**RPL32A, Large ribosomal subunit protein eL32z, Arabidopsis thaliana [P49211]**

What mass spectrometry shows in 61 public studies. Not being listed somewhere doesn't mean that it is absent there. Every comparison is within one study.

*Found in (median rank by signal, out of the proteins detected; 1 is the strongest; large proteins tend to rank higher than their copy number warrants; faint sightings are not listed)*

embryo: rank 12 of 1900 (1 study)
mature pollen: rank 17 of 3700 (1 study)
cell suspension culture: rank 230 of 4800 (1 study)
cultured cells: rank 310 of 3500 (3 studies, 78 to 490)
whole plant: rank 360 of 4600 (5 studies, 210 to 440)
dry seed: rank 280 of 2800 (1 study)
seed: rank 360 of 4600 (2 studies, 250 to 470)
seedling (Arabidopsis thaliana with Actinacidiphila bryophytorum): rank 280 of 2400 (1 study)
shoot: rank 380 of 4400 (5 studies, 360 to 3000)
root: rank 460 of 5700 (6 studies, 160 to 1700)
seedling (Arabidopsis thaliana with Actinacidiphila cocklensis): rank 320 of 2400 (1 study)
rosette: rank 430 of 3100 (4 studies, 160 to 1100)
seedling: rank 530 of 3800 (18 studies, middle half 310 to 820)
leaf: rank 480 of 2800 (11 studies, middle half 370 to 660)
leaf epidermis (Arabidopsis thaliana with Fusarium graminearum): rank 1300 of 3600 (1 study)
leaf epidermis: rank 1800 of 3700 (1 study)

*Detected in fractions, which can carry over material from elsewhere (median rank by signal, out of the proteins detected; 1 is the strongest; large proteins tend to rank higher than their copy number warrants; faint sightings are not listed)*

root, plasma membrane: rank 53 of 4800 (1 study)
leaf, cell wall: rank 130 of 2300 (1 study)
leaf, membranes: rank 150 of 2600 (1 study)
leaf, thylakoid membranes: rank 290 of 2000 (1 study)
inflorescence, nuclei-enriched extract: rank 440 of 3200 (1 study)
cultured cells, clathrin-coated vesicles: rank 500 of 3400 (1 study)
shoot, thylakoids: rank 600 of 2600 (1 study)

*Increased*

Arabidopsis thaliana suspension cell cultures; phosphate vs phosphate-starved: 1.6x (n=4)
leaves of hydroponically grown Arabidopsis thaliana Col-0 wild-type plants; cold (5 °C, 7 days) at low light vs 20 °C at standard light, both with dexamethasone: 2.6x
seeds of Arabidopsis thaliana Col-0; 26 h vs 6 h after imbibition: 1.9x (n=3)